Title: Gallus gallus Uncharacterized protein (DPP7) [A0A1D5NYY8]

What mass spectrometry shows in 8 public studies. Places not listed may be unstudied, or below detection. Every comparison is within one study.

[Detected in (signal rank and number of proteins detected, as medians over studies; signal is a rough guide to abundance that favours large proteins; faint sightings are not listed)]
- midbrain: #440 of 5800 (1 study)
- liver: #800 of 5300 (1 study)
- brain: #1700 of 6300 (1 study)
- embryonic fibroblasts: #1300 of 2300 (1 study)
- chondrogenic micromass culture: #2200 of 5900 (1 study)
- DT40 cells: #2800 of 6100 (1 study)
- bursa of Fabricius (Gallus gallus with Reticuloendotheliosis virus): #3100 of 5600 (1 study)

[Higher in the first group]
- chondrogenic micromass cultures from chicken embryonic limb bud chondroprogenitor cells | day 15 vs day 1 of chondrogenic culture | 4.5x (n=3)
- chondrogenic micromass cultures from chicken embryonic limb bud chondroprogenitor cells | day 6 vs day 1 of chondrogenic culture | 3.5x (n=3)

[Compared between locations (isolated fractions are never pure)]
- Gallus gallus embryo cells | migrasomes (collagen) vs cell body | 2.2x higher (n=3)
- Gallus gallus embryo cells | migrasomes (trypsin) vs cell body | 2.4x higher (n=2)